## Brain biogenic amines in 1-day-old versus newly emerged honeybee (Apis mellifera) workers

Worker honeybees were sampled on the day they emerged and again one day later, while their gut microbiota was beginning to establish. Pooled brains were analysed by targeted LC-MS/MS for six biogenic amines and related metabolites, including octopamine, tyramine, dopamine, serotonin and kynurenine. In insects, tyramine is made from tyrosine and is both a neuromodulator in its own right and the precursor of octopamine.

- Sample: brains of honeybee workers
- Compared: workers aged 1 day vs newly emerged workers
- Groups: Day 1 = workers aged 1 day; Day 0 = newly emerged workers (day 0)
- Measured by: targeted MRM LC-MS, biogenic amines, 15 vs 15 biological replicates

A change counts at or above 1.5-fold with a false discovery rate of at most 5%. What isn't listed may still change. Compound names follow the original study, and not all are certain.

Of 6 compounds tested, none was higher and 1 lower in “Day 1” than in “Day 0”.

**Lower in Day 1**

| metabolite | fold change | same direction in |
| --- | --- | --- |
| Tyramine | 1.9x | 14/15 |

Tyramine falls within the first day of adult life and stays lower at every later age sampled. Changes at this stage may reflect ongoing brain maturation as well as the start of colonization of the gut.